## Bos taurus AIF1 (Allograft inflammatory factor 1)

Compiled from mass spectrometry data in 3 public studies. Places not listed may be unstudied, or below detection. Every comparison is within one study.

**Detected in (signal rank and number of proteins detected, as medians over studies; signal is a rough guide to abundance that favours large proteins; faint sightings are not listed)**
• liver  #470 of 720 (1 study)
• testis  #1300 of 4400 (1 study)
• arcuate nucleus  #1800 of 4300 (1 study)